## HRC, histidine rich calcium binding protein, Equus caballus

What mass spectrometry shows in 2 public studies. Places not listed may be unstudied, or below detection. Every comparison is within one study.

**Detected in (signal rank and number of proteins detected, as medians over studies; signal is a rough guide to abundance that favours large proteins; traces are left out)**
  right ventricle  #350 of 4600 (1 study)
  left ventricle  #630 of 3600 (2 studies, 360 to 900)
  right atrium  #830 of 3900 (2 studies, 490 to 1200)
  left atrium  #920 of 3800 (2 studies, 420 to 1400)